# DHX9 Uncharacterized protein, Cavia porcellus

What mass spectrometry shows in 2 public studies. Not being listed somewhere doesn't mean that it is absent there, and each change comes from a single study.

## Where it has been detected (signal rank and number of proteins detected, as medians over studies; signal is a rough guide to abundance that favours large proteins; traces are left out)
retina	rank 120 of 6600 (1 study)
choroid	rank 160 of 6700 (1 study)
sclera	rank 260 of 6100 (1 study)
cochlea	rank 470 of 1300 (1 study)